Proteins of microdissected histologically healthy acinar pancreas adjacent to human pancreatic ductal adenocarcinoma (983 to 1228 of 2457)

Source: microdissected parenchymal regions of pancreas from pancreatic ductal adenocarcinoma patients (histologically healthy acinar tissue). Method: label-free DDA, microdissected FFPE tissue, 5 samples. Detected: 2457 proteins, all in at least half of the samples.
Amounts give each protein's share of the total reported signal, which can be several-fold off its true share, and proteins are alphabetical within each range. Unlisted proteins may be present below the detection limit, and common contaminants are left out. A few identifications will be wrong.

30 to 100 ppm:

| Symbol | Protein id | Description |
| --- | --- | --- |
| ABCF1 | Q8NE71 | ATP-binding cassette sub-family F member 1 |
| ACOT13 | Q9NPJ3 | Acyl-coenzyme A thioesterase 13 |
| ACSS1 | Q9NUB1 | Acetyl-coenzyme A synthetase 2-like, mitochondrial |
| ADD3 | Q9UEY8 | Gamma-adducin |
| ADH5 | P11766 | Alcohol dehydrogenase class-3 |
| ADK | P55263 | Adenosine kinase |
| AFG3L2 | Q9Y4W6 | Mitochondrial inner membrane m-AAA protease component AFG3L2 |
| AGR2 | O95994 | Anterior gradient protein 2 homolog |
| AGRN | O00468 | Agrin |
| AHSG | P02765 | Alpha-2-HS-glycoprotein |
| AKR1C3 | P42330 | Aldo-keto reductase family 1 member C3 |
| ALAD | P13716 | Delta-aminolevulinic acid dehydratase |
| ALDH16A1 | Q8IZ83 | Aldehyde dehydrogenase family 16 member A1 |
| ALDH3A2 | P51648 | Aldehyde dehydrogenase family 3 member A2 |
| ANP32E | Q9BTT0 | Acidic leucine-rich nuclear phosphoprotein 32 family member E |
| AP1M1 | Q9BXS5 | AP-1 complex subunit mu-1 |
| AP3B1 | O00203 | AP-3 complex subunit beta-1 |
| AP3D1 | O14617 | AP-3 complex subunit delta-1 |
| APOA4 | P06727 | Apolipoprotein A-IV |
| ARF6 | P62330 | ADP-ribosylation factor 6 |
| ARHGDIB | P52566 | Rho GDP-dissociation inhibitor 2 |
| ARPC1A | Q92747 | Actin-related protein 2/3 complex subunit 1A |
| ARPC5 | O15511 | Actin-related protein 2/3 complex subunit 5 |
| ARPIN | Q7Z6K5 | Arpin |
| ASL | P04424 | Argininosuccinate lyase |
| ATAD3A | Q9NVI7 | ATPase family AAA domain-containing protein 3A |
| ATL3 | Q6DD88 | Atlastin-3 |
| ATP1B1 | P05026 | Sodium/potassium-transporting ATPase subunit beta-1 |
| ATP6V1E1 | P36543 | V-type proton ATPase subunit E 1 |
| BANF1 | O75531 | Barrier-to-autointegration factor |
| BCAT2 | O15382 | Branched-chain-amino-acid aminotransferase, mitochondrial |
| C11orf54 | Q9H0W9 | Ester hydrolase C11orf54 |
| C4A | P0C0L4 | Complement C4-A |
| CAB39 | Q9Y376 | Calcium-binding protein 39 |
| CBX3 | Q13185 | Chromobox protein homolog 3 |
| CCDC47 | Q96A33 | PAT complex subunit CCDC47 |
| CD63 | P08962 | CD63 antigen |
| CD74 | P04233 | HLA class II histocompatibility antigen gamma chain |
| CELA3B | P08861 | Chymotrypsin-like elastase family member 3B |
| CES1 | P23141 | Liver carboxylesterase 1 |
| CFB | P00751 | Complement factor B |
| CHGB | P05060 | Secretogranin-1 |
| CHID1 | Q9BWS9 | Chitinase domain-containing protein 1 |
| CIRBP | Q14011 | Cold-inducible RNA-binding protein |
| CKB | P12277 | Creatine kinase B-type |
| CNN2 | Q99439 | Calponin-2 |
| COASY | Q13057 | Bifunctional coenzyme A synthase |
| COL21A1 | Q96P44 | Collagen alpha-1(XXI) chain |
| COL6A3 | P12111 | Collagen alpha-3(VI) chain |
| COPE | O14579 | Coatomer subunit epsilon |
| CORO1C | Q9ULV4 | Coronin-1C |
| CORO7 | P57737 | Coronin-7 |
| COX7A2 | P14406 | Cytochrome c oxidase subunit 7A2, mitochondrial |
| CPA4 | Q9UI42 | Carboxypeptidase A4 |
| CPNE1 | Q99829 | Copine-1 |
| CPPED1 | Q9BRF8 | Serine/threonine-protein phosphatase CPPED1 |
| CPT1A | P50416 | Carnitine O-palmitoyltransferase 1, liver isoform |
| CRIP1 | P50238 | Cysteine-rich protein 1 |
| CRK | P46108 | Adapter molecule crk |
| CSK | P41240 | Tyrosine-protein kinase CSK |
| CSRP1 | P21291 | Cysteine and glycine-rich protein 1 |
| CYC1 | P08574 | Cytochrome c1, heme protein, mitochondrial |
| CYRIB | Q9NUQ9 | CYFIP-related Rac1 interactor B |
| DCXR | Q7Z4W1 | L-xylulose reductase |
| DHTKD1 | Q96HY7 | 2-oxoadipate dehydrogenase complex component E1 |
| DNAJC10 | Q8IXB1 | DnaJ homolog subfamily C member 10 |
| DNPEP | Q9ULA0 | Aspartyl aminopeptidase |
| DSG2 | Q14126 | Desmoglein-2 |
| DYNC1I2 | Q13409 | Cytoplasmic dynein 1 intermediate chain 2 |
| EEF1E1 | O43324 | Eukaryotic translation elongation factor 1 epsilon-1 |
| EIF2S2 | P20042 | Eukaryotic translation initiation factor 2 subunit 2 |
| EIF3I | Q13347 | Eukaryotic translation initiation factor 3 subunit I |
| EIF3J | O75822 | Eukaryotic translation initiation factor 3 subunit J |
| EML2 | O95834 | Echinoderm microtubule-associated protein-like 2 |
| ENAH | Q8N8S7 | Protein enabled homolog |
| EPHX2 | P34913 | Bifunctional epoxide hydrolase 2 |
| ERLIN2 | O94905 | Erlin-2 |
| ERO1B | Q86YB8 | ERO1-like protein beta |
| ESD | P10768 | S-formylglutathione hydrolase |
| ESYT2 | A0FGR8 | Extended synaptotagmin-2 |
| ETF1 | P62495 | Eukaryotic peptide chain release factor subunit 1 |
| EXOC4 | Q96A65 | Exocyst complex component 4 |
| FAF2 | Q96CS3 | FAS-associated factor 2 |
| FAM162A | Q96A26 | Protein FAM162A |
| FARP1 | Q9Y4F1 | FERM, ARHGEF and pleckstrin domain-containing protein 1 |
| FARSA | Q9Y285 | Phenylalanine--tRNA ligase alpha subunit |
| FBLN1 | P23142 | Fibulin-1 |
| FERMT3 | Q86UX7 | Fermitin family homolog 3 |
| FIS1 | Q9Y3D6 | Mitochondrial fission 1 protein |
| FLOT2 | Q14254 | Flotillin-2 |
| GDI1 | P31150 | Rab GDP dissociation inhibitor alpha |
| GGT1 | P19440 | Glutathione hydrolase 1 proenzyme |
| GLG1 | Q92896 | Golgi apparatus protein 1 |
| GMPPA | Q96IJ6 | Mannose-1-phosphate guanylyltransferase regulatory subunit alpha |
| GMPPB | Q9Y5P6 | Mannose-1-phosphate guanylyltransferase catalytic subunit beta |
| GNAI3 | P08754 | Guanine nucleotide-binding protein G(i) subunit alpha-3 |
| GNAS | Q5JWF2 | Guanine nucleotide-binding protein G(s) subunit alpha isoforms XLas |
| GNS | P15586 | N-acetylglucosamine-6-sulfatase |
| GOLGA2 | Q08379 | Golgin subfamily A member 2 |
| GOLGB1 | Q14789 | Golgin subfamily B member 1 |
| GORASP2 | Q9H8Y8 | Golgi reassembly-stacking protein 2 |
| GPS1 | Q13098 | COP9 signalosome complex subunit 1 |
| GPX1 | P07203 | Glutathione peroxidase 1 |
| GRHPR | Q9UBQ7 | Glyoxylate reductase/hydroxypyruvate reductase |
| GSPT1 | P15170 | Eukaryotic peptide chain release factor GTP-binding subunit ERF3A |
| GSS | P48637 | Glutathione synthetase |
| HDHD2 | Q9H0R4 | Haloacid dehalogenase-like hydrolase domain-containing protein 2 |
| HDHD3 | Q9BSH5 | Haloacid dehalogenase-like hydrolase domain-containing protein 3 |
| HEXB | P07686 | Beta-hexosaminidase subunit beta |
| HINT2 | Q9BX68 | Adenosine 5'-monophosphoramidase HINT2 |
| HK1 | P19367 | Hexokinase-1 |
| HKDC1 | Q2TB90 | Hexokinase HKDC1 |
| HMGA1 | P17096 | High mobility group protein HMG-I/HMG-Y |
| HMGB2 | P26583 | High mobility group protein B2 |
| HMGCS2 | P54868 | Hydroxymethylglutaryl-CoA synthase, mitochondrial |
| HMGN1 | P05114 | Non-histone chromosomal protein HMG-14 |
| HNRNPUL1 | Q9BUJ2 | Heterogeneous nuclear ribonucleoprotein U-like protein 1 |
| HRG | P04196 | Histidine-rich glycoprotein |
| HUWE1 | Q7Z6Z7 | E3 ubiquitin-protein ligase HUWE1 |
| IGKV2D-29 | A0A075B6S2 | Immunoglobulin kappa variable 2D-29 |
| IPO7 | O95373 | Importin-7 |
| ISG15 | P05161 | Ubiquitin-like protein ISG15 |
| JCHAIN | P01591 | Immunoglobulin J chain |
| LAD1 | O00515 | Ladinin-1 |
| LAMP2 | P13473 | Lysosome-associated membrane glycoprotein 2 |
| LARP1 | Q6PKG0 | La-related protein 1 |
| LGALS7 | P47929 | Galectin-7 |
| LPP | Q93052 | Lipoma-preferred partner |
| LRBA | P50851 | Lipopolysaccharide-responsive and beige-like anchor protein |
| LYPLA1 | O75608 | Acyl-protein thioesterase 1 |
| LYPLA2 | O95372 | Acyl-protein thioesterase 2 |
| MAGT1 | Q9H0U3 | Dolichyl-diphosphooligosaccharide--protein glycosyltransferase subunit MAGT1 |
| MAOA | P21397 | Amine oxidase [flavin-containing] A |
| MAOB | P27338 | Amine oxidase [flavin-containing] B |
| MAP2K1 | Q02750 | Dual specificity mitogen-activated protein kinase kinase 1 |
| MFAP4 | P55083 | Microfibril-associated glycoprotein 4 |
| MGST3 | O14880 | Glutathione S-transferase 3, mitochondrial |
| MLYCD | O95822 | Malonyl-CoA decarboxylase, mitochondrial |
| MTPN | P58546 | Myotrophin |
| MYLK | Q15746 | Myosin light chain kinase, smooth muscle |
| NAPRT | Q6XQN6 | Nicotinate phosphoribosyltransferase |
| NDUFB4 | O95168 | NADH dehydrogenase [ubiquinone] 1 beta subcomplex subunit 4 |
| NIPSNAP2 | O75323 | Protein NipSnap homolog 2 |
| NIT1 | Q86X76 | Deaminated glutathione amidase |
| NIT2 | Q9NQR4 | Omega-amidase NIT2 |
| NME1 | P15531 | Nucleoside diphosphate kinase A |
| NMT1 | P30419 | Glycylpeptide N-tetradecanoyltransferase 1 |
| NSFL1C | Q9UNZ2 | NSFL1 cofactor p47 |
| OSBP | P22059 | Oxysterol-binding protein 1 |
| OXSR1 | O95747 | Serine/threonine-protein kinase OSR1 |
| PAFAH1B1 | P43034 | Platelet-activating factor acetylhydrolase IB subunit beta |
| PAM | P19021 | Peptidyl-glycine alpha-amidating monooxygenase |
| PCCA | P05165 | Propionyl-CoA carboxylase alpha chain, mitochondrial |
| PDCD10 | Q9BUL8 | Programmed cell death protein 10 |
| PDCD5 | O14737 | Programmed cell death protein 5 |
| PDCD6 | O75340 | Programmed cell death protein 6 |
| PEPD | P12955 | Xaa-Pro dipeptidase |
| PGRMC1 | O00264 | Membrane-associated progesterone receptor component 1 |
| PICALM | Q13492 | Phosphatidylinositol-binding clathrin assembly protein |
| PIGR | P01833 | Polymeric immunoglobulin receptor |
| PNN | Q9H307 | Pinin |
| POSTN | Q15063 | Periostin |
| PPA2 | Q9H2U2 | Inorganic pyrophosphatase 2, mitochondrial |
| PPCS | Q9HAB8 | Phosphopantothenate--cysteine ligase |
| PPP1R7 | Q15435 | Protein phosphatase 1 regulatory subunit 7 |
| PRPF19 | Q9UMS4 | Pre-mRNA-processing factor 19 |
| PSMB7 | Q99436 | Proteasome subunit beta type-7 |
| PSMC6 | P62333 | 26S proteasome regulatory subunit 10B |
| PSMD12 | O00232 | 26S proteasome non-ATPase regulatory subunit 12 |
| PSMD6 | Q15008 | 26S proteasome non-ATPase regulatory subunit 6 |
| PSMD8 | P48556 | 26S proteasome non-ATPase regulatory subunit 8 |
| PTMS | P20962 | Parathymosin |
| PURB | Q96QR8 | Transcriptional regulator protein Pur-beta |
| PYCR1 | P32322 | Pyrroline-5-carboxylate reductase 1, mitochondrial |
| RAC1 | P63000 | Ras-related C3 botulinum toxin substrate 1 |
| REG1B | P48304 | Lithostathine-1-beta |
| RHOA | P61586 | Transforming protein RhoA |
| RPL26 | P61254 | Large ribosomal subunit protein uL24 |
| RPL37 | P61927 | Large ribosomal subunit protein eL37 |
| RPL38 | P63173 | Large ribosomal subunit protein eL38 |
| RPS26 | P62854 | Small ribosomal subunit protein eS26 |
| RSL1D1 | O76021 | Ribosomal L1 domain-containing protein 1 |
| S100A13 | Q99584 | Protein S100-A13 |
| S100A16 | Q96FQ6 | Protein S100-A16 |
| SCG2 | P13521 | Secretogranin-2 |
| SDHB | P21912 | Succinate dehydrogenase [ubiquinone] iron-sulfur subunit, mitochondrial |
| SEC24D | O94855 | Protein transport protein Sec24D |
| SEPTIN8 | Q92599 | Septin-8 |
| SERPINI2 | O75830 | Serpin I2 |
| SFXN3 | Q9BWM7 | Sideroflexin-3 |
| SH3GL1 | Q99961 | Endophilin-A2 |
| SLC25A24 | Q6NUK1 | Mitochondrial adenyl nucleotide antiporter SLC25A24 |
| SLC25A5 | P05141 | ADP/ATP translocase 2 |
| SLC39A7 | Q92504 | Zinc transporter SLC39A7 |
| SLC3A2 | P08195 | Amino acid transporter heavy chain SLC3A2 |
| SLC4A4 | Q9Y6R1 | Electrogenic sodium bicarbonate cotransporter 1 |
| SNRPA | P09012 | U1 small nuclear ribonucleoprotein A |
| SNRPB | P14678 | Small nuclear ribonucleoprotein-associated proteins B and B' |
| SNRPD2 | P62316 | Small nuclear ribonucleoprotein Sm D2 |
| SNTB1 | Q13884 | Beta-1-syntrophin |
| SNTB2 | Q13425 | Beta-2-syntrophin |
| SNX18 | Q96RF0 | Sorting nexin-18 |
| SNX3 | O60493 | Sorting nexin-3 |
| SNX6 | Q9UNH7 | Sorting nexin-6 |
| SPCS1 | Q9Y6A9 | Signal peptidase complex subunit 1 |
| SPCS2 | Q15005 | Signal peptidase complex subunit 2 |
| SPR | P35270 | Sepiapterin reductase |
| SRP54 | P61011 | Signal recognition particle subunit SRP54 |
| SRRM2 | Q9UQ35 | Serine/arginine repetitive matrix protein 2 |
| SRSF5 | Q13243 | Serine/arginine-rich splicing factor 5 |
| STAT3 | P40763 | Signal transducer and activator of transcription 3 |
| STIM1 | Q13586 | Stromal interaction molecule 1 |
| STOM | P27105 | Stomatin |
| SUN2 | Q9UH99 | SUN domain-containing protein 2 |
| SYVN1 | Q86TM6 | E3 ubiquitin-protein ligase synoviolin |
| TARDBP | Q13148 | TAR DNA-binding protein 43 |
| TFAM | Q00059 | Transcription factor A, mitochondrial |
| TFG | Q92734 | Protein TFG |
| THBS1 | P07996 | Thrombospondin-1 |
| THRAP3 | Q9Y2W1 | Thyroid hormone receptor-associated protein 3 |
| TICAM2 | Q86XR7 | TIR domain-containing adapter molecule 2 |
| TJP1 | Q07157 | Tight junction protein 1 |
| TKFC | Q3LXA3 | Triokinase/FMN cyclase |
| TMEM205 | Q6UW68 | Transmembrane protein 205 |
| TMEM214 | Q6NUQ4 | Transmembrane protein 214 |
| TMX1 | Q9H3N1 | Thioredoxin-related transmembrane protein 1 |
| TNKS1BP1 | Q9C0C2 | 182 kDa tankyrase-1-binding protein |
| TNPO1 | Q92973 | Transportin-1 |
| TNS3 | Q68CZ2 | Tensin-3 |
| TPD52L2 | O43399 | Tumor protein D54 |
| TPM2 | P07951 | Tropomyosin beta chain |
| TPT1 | P13693 | Translationally-controlled tumor protein |
| TSTD1 | Q8NFU3 | Thiosulfate:glutathione sulfurtransferase |
| TUBAL3 | A6NHL2 | Tubulin alpha chain-like 3 |
| TXNL1 | O43396 | Thioredoxin-like protein 1 |
| UFM1 | P61960 | Ubiquitin-fold modifier 1 |
| UPF1 | Q92900 | Regulator of nonsense transcripts 1 |
| UQCRFS1 | P47985 | Cytochrome b-c1 complex subunit Rieske, mitochondrial |
| USP9X | Q93008 | Ubiquitin carboxyl-terminal hydrolase 9X |
| VASP | P50552 | Vasodilator-stimulated phosphoprotein |
| VIL1 | P09327 | Villin-1 |
| VPS29 | Q9UBQ0 | Vacuolar protein sorting-associated protein 29 |
| WARS1 | P23381 | Tryptophan--tRNA ligase, cytoplasmic |
| YBX3 | P16989 | Y-box-binding protein 3 |
| YKT6 | O15498 | Synaptobrevin homolog YKT6 |
| ZYX | Q15942 | Zyxin |